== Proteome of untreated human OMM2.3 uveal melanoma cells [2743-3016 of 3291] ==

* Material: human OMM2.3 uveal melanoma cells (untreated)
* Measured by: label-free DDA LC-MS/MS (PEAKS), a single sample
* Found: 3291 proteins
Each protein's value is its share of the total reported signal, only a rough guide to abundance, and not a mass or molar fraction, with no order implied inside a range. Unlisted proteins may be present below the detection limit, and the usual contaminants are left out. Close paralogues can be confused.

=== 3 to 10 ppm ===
Protein AAR2 homolog (AAR2); ATP-binding cassette sub-family B member 10, mitochondrial (ABCB10); ATP-binding cassette sub-family F member 3 (ABCF3); Alpha/beta hydrolase domain-containing protein 17B (ABHD17B); Adhesion G protein-coupled receptor E5 (ADGRE5); ADP-ribosylhydrolase ARH3 (ADPRS); Afadin (AFDN); Arf-GAP domain and FG repeat-containing protein 1 (AGFG1); 1-acyl-sn-glycerol-3-phosphate acyltransferase epsilon (AGPAT5); A-kinase anchor protein 17A (AKAP17A); Putative bifunctional UDP-N-acetylglucosamine transferase and deubiquitinase ALG13 (ALG13); Ankyrin repeat domain-containing protein 17 (ANKRD17); Protein ARK2N (ARK2N); ADP-ribosylation factor-like protein 8A (ARL8A); Armadillo repeat-containing protein 1 (ARMC1).
Beta-arrestin-1 (ARRB1); Beta-1,3-galactosyltransferase 6 (B3GALT6); HMG box transcription factor BBX (BBX); Vesicle transport protein SEC20 (BNIP1); BUD13 homolog (BUD13); Chromosome 1 open reading frame 131 isoform CRA_a (C1orf131); UPF0489 protein C5orf22 (C5orf22); Carbonic anhydrase 5B, mitochondrial (CA5B); Cell adhesion molecule 4 (CADM4); Coiled-coil and C2 domain-containing protein 1B (CC2D1B); Coiled-coil domain-containing protein 43 (CCDC43); Coiled-coil domain-containing protein 50 (CCDC50); Girdin (CCDC88A); Copper chaperone for superoxide dismutase (CCS); Cyclin-dependent kinase 5 (CDK5).
Cell surface hyaluronidase CEMIP2 (CEMIP2); Chromodomain-helicase-DNA-binding protein 8 (CHD8); Carbohydrate sulfotransferase (CHST14); Chromosome transmission fidelity protein 18 homolog (CHTF18); Fe-S cluster assembly protein DRE2 (CIAPIN1); Citron Rho-interacting kinase (CIT); Cip1-interacting zinc finger protein (CIZ1); CCR4-NOT transcription complex subunit 2 (CNOT2); Coatomer subunit gamma-2 (COPG2); COP9 signalosome complex subunit 4 (COPS4); Tyrosine-protein kinase CSK (CSK); Casein kinase I isoform epsilon (CSNK1E); CTD small phosphatase-like protein 2 (CTDSPL2); CXXC-type zinc finger protein 1 (CXXC1); Disheveled-associated activator of morphogenesis 1 (DAAM1).
DDB1- and CUL4-associated factor 1 (DCAF1); DDB1- and CUL4-associated factor 7 (DCAF7); Dynactin subunit 4 (DCTN4); dCTP pyrophosphatase 1 (DCTPP1); Probable ATP-dependent RNA helicase DDX20 (DDX20); Probable ATP-dependent RNA helicase DDX28 (DDX28); ATP-dependent RNA helicase DDX51 (DDX51); Deoxyribose-phosphate aldolase (DERA); ATP-dependent RNA helicase DHX33 (DHX33); ATP-dependent RNA helicase DHX8 (DHX8); DnaJ homolog subfamily C member 9 (DNAJC9); Dr1-associated corepressor (DRAP1); Kinetochore-associated protein DSN1 homolog (DSN1); Dystonin (DST); tRNA-dihydrouridine(47) synthase [NAD(P)(+)]-like (DUS3L).
Histone-lysine N-methyltransferase EHMT1 (EHMT1); Translation initiation factor eIF2B subunit alpha (EIF2B1); Translation initiation factor eIF2B subunit gamma (EIF2B3); Translation initiation factor eIF-2B subunit delta (EIF2B4); Translation initiation factor eIF2B subunit epsilon (EIF2B5); Echinoderm microtubule-associated protein-like 3 (EML3); Histone acetyltransferase p300 (EP300); Epsin-1 (EPN1); Splicing factor ESS-2 homolog (ESS2); Extended synaptotagmin-2 (ESYT2); Exocyst complex component 1 (EXOC1); Exocyst complex component 7 (EXOC7); Fumarylacetoacetase (FAH); Glycosaminoglycan xylosylkinase (FAM20B); Protocadherin Fat 1 (FAT1).
Squalene synthase (FDFT1); Four and a half LIM domains protein 2 (FHL2); Synaptic functional regulator FMR1 (FMR1); 40S small subunit processome assembly factor 1 (FSAF1); GTPase-activating protein and VPS9 domain-containing protein 1 (GAPVD1); Glutamate--cysteine ligase regulatory subunit (GCLM); Gem-associated protein 4 (GEMIN4); GDP-L-fucose synthase (GFUS); GRB10-interacting GYF protein 2 (GIGYF2); Beta-galactosidase-1-like protein (GLB1L); GDP-mannose 4,6 dehydratase (GMDS); Glia maturation factor beta (GMFB); GMP reductase (GMPR2); Golgi SNAP receptor complex member 1 (GOSR1); G patch domain-containing protein 8 (GPATCH8).
Glypican-1 (GPC1); Gephyrin (GPHN); Transcription initiation factor IIB (GTF2B); General transcription factor IIE subunit 1 (GTF2E1); Transcription initiation factor IIE subunit beta (GTF2E2); General transcription factor IIH subunit 4 (GTF2H4); Glycogen [starch] synthase, muscle (GYS1); Huntingtin-interacting protein 1-related protein (HIP1R); HIRA-interacting protein 3 (HIRIP3); Embryonic stem cell-specific 5-hydroxymethylcytosine-binding protein (HMCES); High mobility group nucleosome-binding domain-containing protein 3 (HMGN3); GTPase HRas (HRAS); HCLS1-binding protein 3 (HS1BP3); (3R)-3-hydroxyacyl-CoA dehydrogenase (HSD17B8); Integrin-linked kinase-associated serine/threonine phosphatase 2C (ILKAP).
Integrator complex subunit 12 (INTS12); Integrator complex subunit 2 (INTS2); Integrator complex subunit 7 (INTS7); Interferon regulatory factor 2-binding protein 1 (IRF2BP1); Uncharacterized protein KIAA2013 (KIAA2013); Kinesin-like protein KIF20A (KIF20A); Kinesin-like protein KIF21A (KIF21A); Kynurenine--oxoglutarate transaminase 3 (KYAT3); Glutathione S-transferase LANCL1 (LANCL1); LIM and cysteine-rich domains protein 1 (LMCD1); Leucine-rich repeat-containing protein 41 (LRRC41); Leukotriene A-4 hydrolase (LTA4H); LYR motif-containing protein 4 (LYRM4); Endoplasmic reticulum mannosyl-oligosaccharide 1,2-alpha-mannosidase (MAN1B1); Microtubule-associated protein RP/EB family member 2 (MAPRE2).
Microtubule-associated protein tau (MAPT); Myc-associated zinc finger protein (MAZ); Enoyl-[acyl-carrier-protein] reductase, mitochondrial (MECR); Mediator of RNA polymerase II transcription subunit 16 (MED16); Mediator of RNA polymerase II transcription subunit 24 (MED24); Mediator of RNA polymerase II transcription subunit 4 (MED4); Myocyte-specific enhancer factor 2D (MEF2D); RNA N(6)-adenosine-methyltransferase METTL16 (METTL16); MICAL-like protein 1 (MICALL1); CDK-activating kinase assembly factor MAT1 (MNAT1); M-phase phosphoprotein 8 (MPHOSPH8); Large ribosomal subunit protein uL1m (MRPL1); S-methyl-5'-thioadenosine phosphorylase (MTAP); Transcription termination factor 3, mitochondrial (MTERF3); Metaxin-3 (MTX3).
Major vault protein (MVP); Myosin regulatory light polypeptide 9 (MYL9); Unconventional myosin-XVIIIa (MYO18A); NAD kinase 2, mitochondrial (NADK2); N-acetyl-D-glucosamine kinase (NAGK); Nicotinate phosphoribosyltransferase (NAPRT); Nuclear receptor coactivator 2 (NCOA2); Nuclear distribution protein nudE homolog 1 (NDE1); Protein NDRG3 (NDRG3); Complex I intermediate-associated protein 30 mitochondrial (NDUFAF1); Nectin-2 (NECTIN2); Negative elongation factor A (NELFA); Ribosome quality control complex subunit NEMF (NEMF); Neurofibromin (NF1); Nuclear factor NF-kappa-B p100 subunit (NFKB2).
Non-homologous end-joining factor 1 (NHEJ1); NF-kappa-B-activating protein (NKAP); Nuclear receptor-binding protein (NRBP1); Nurim (NRM); Histone-lysine N-methyltransferase NSD3 (NSD3); Coiled-coil domain containing 55 isoform CRA_a (NSRP1); Diphosphoinositol polyphosphate phosphohydrolase 2 (NUDT4); ADP-sugar pyrophosphatase (NUDT5); Nuclear valosin-containing protein-like (NVL); tRNA N6-adenosine threonylcarbamoyltransferase (OSGEP); Polyadenylate-binding protein-interacting protein 1 (PAIP1); Pre-B-cell leukemia transcription factor-interacting protein 1 (PBXIP1); Pericentriolar material 1 protein (PCM1); Ethanolamine-phosphate cytidylyltransferase (PCYT2); Pyruvate dehydrogenase phosphatase regulatory subunit mitochondrial (PDPR).
6-phosphofructo-2-kinase/fructose-2,6-bisphosphatase 2 (PFKFB2); 6-phosphogluconolactonase (PGLS); Phosphatidylinositol 5-phosphate 4-kinase type-2 alpha (PIP4K2A); Phosphatidylinositol transfer protein alpha isoform (PITPNA); Serine/threonine-protein kinase N2 (PKN2); Pyridoxal phosphate homeostasis protein (PLPBP); Protein O-glucosyltransferase 2 (POGLUT2); DNA-directed RNA polymerase III subunit RPC1 (POLR3A); Liprin-alpha-1 (PPFIA1); Liprin-beta-1 (PPFIBP1); Protein phosphatase 1A (PPM1A); Serine/threonine-protein phosphatase 4 regulatory subunit 3B (PPP4R3B); Serine/threonine-protein phosphatase (PPP5C); Melanoma antigen preferentially expressed in tumors (PRAME); cAMP-dependent protein kinase catalytic subunit alpha (PRKACA).
cAMP-dependent protein kinase catalytic subunit beta (PRKACB); Protein kinase C alpha type (PRKCA); Protein arginine N-methyltransferase 3 (PRMT3); Pre-mRNA-processing factor 39 (PRPF39); Polypyrimidine tract-binding protein 3 (PTBP3); Focal adhesion kinase 1 (PTK2); Tyrosine-protein phosphatase non-receptor type 12 (PTPN12); Transcriptional activator protein Pur-alpha (PURA); Partner of Y14 and mago (PYM1); Transcriptional regulator QRICH1 (QRICH1); Queuine tRNA-ribosyltransferase accessory subunit 2 (QTRT2); Ras-related protein Rab-12 (RAB12); Ras-related protein Rab-22A (RAB22A); Ras-related protein Rab-43 (RAB43); Geranylgeranyl transferase type-2 subunit beta (RABGGTB).
Retinoblastoma-associated protein (RB1); E3 ubiquitin-protein ligase RNF113A (RNF113A); E3 ubiquitin-protein ligase RNF114 (RNF114); E3 ubiquitin-protein ligase RNF126 (RNF126); E3 ubiquitin-protein ligase RNF169 (RNF169); Ribosome production factor 1 (RPF1); Ribosomal protein S6 kinase (RPS6KA1); Ras-related protein R-Ras (RRAS); Ras-related protein R-Ras2 (RRAS2); Ribonucleoside-diphosphate reductase large subunit (RRM1); Ribonucleoside-diphosphate reductase subunit M2 B (RRM2B); Reticulon (RTN2); Protein SCAF11 (SCAF11); Sterol carrier protein 2 (SCP2); N-terminal kinase-like protein (SCYL1).
Protein transport protein sec16 (SEC16A); SEC23-interacting protein (SEC23IP); Protein transport protein Sec24B (SEC24B); Selenoprotein O (SELENOO); HCG2002594 isoform CRA_c (SEPT5); Histone-lysine N-methyltransferase SETD1A (SETD1A); Sideroflexin-4 (SFXN4); SH3 domain-containing kinase-binding protein 1 (SH3KBP1); SH3 and PX domain-containing protein 2B (SH3PXD2B); Solute carrier family 12 member 2 (SLC12A2); Anion exchange protein (SLC4A7); Sodium/hydrogen exchanger 1 (SLC9A1); Sarcolemmal membrane-associated protein (SLMAP); Ribosome biogenesis protein SLX9 homolog (SLX9); Sorting nexin-27 (SNX27).
Sorting nexin-3 (SNX3); Sorting nexin-6 (SNX6); Maspardin (SPG21); Protein SPT2 homolog (SPTY2D1); Proto-oncogene tyrosine-protein kinase Src (SRC); Sterol regulatory element-binding protein 2 (SREBF2); SRSF protein kinase 2 (SRPK2); Protein SSXT (SS18); SUN domain-containing protein 1 (SUN1); Transcription initiation factor TFIID subunit 12 (TAF12); Transcription initiation factor TFIID subunit 4 (TAF4); TAF6-like RNA polymerase II p300/CBP-associated factor-associated factor 65 kDa subunit 6L (TAF6L); Protein TANC1 (TANC1); Serine/threonine-protein kinase TAO3 (TAOK3); Transmembrane anterior posterior transformation protein 1 homolog (TAPT1).
Threonine--tRNA ligase, mitochondrial (TARS2); Tax1-binding protein 1 (TAX1BP1); Nucleolysin TIA-1 isoform p40 (TIA1); Nucleolysin TIAR (TIAL1); TIP41-like protein (TIPRL); Tight junction protein 2 (TJP2); Transducin-like enhancer protein 1 (TLE1); Transducin-like enhancer protein 3 (TLE3); Transmembrane emp24 domain-containing protein 5 (TMED5); Transmembrane protein 106B (TMEM106B); TRAF2 and NCK-interacting protein kinase (TNIK); Torsin-1B (TOR1B); Transcription intermediary factor 1-alpha (TRIM24); Zinc finger protein RFP (TRIM27); tRNA (adenine(58)-N(1))-methyltransferase catalytic subunit TRMT61A (TRMT61A).
Tubulin beta-3 chain (TUBB3); Thioredoxin domain-containing protein 9 (TXNDC9); Thioredoxin-like protein 4A (TXNL4A); Uveal autoantigen with coiled-coil domains and ankyrin repeats (UACA); Ubiquitin-like modifier-activating enzyme 6 (UBA6); Vesicle transport protein USE1 (USE1); Vacuolar protein-sorting-associated protein 25 (VPS25); Vacuolar protein sorting-associated protein 4B (VPS4B); Chromosome 6 open reading frame 55 isoform CRA_b (VTA1); Pre-mRNA-splicing regulator WTAP (WTAP); Exportin-T (XPOT); Tyrosine-protein kinase Yes (YES1); Splicing factor YJU2 (YJU2); Zinc finger CCCH domain-containing protein 13 (ZC3H13); Zinc finger CCCH domain-containing protein 7A (ZC3H7A).
Zinc finger CCHC domain-containing protein 8 (ZCCHC8); Zinc finger MYM-type protein 4 (ZMYM4); Protein kinase C-binding protein 1 (ZMYND8); Zinc finger protein 318 (ZNF318).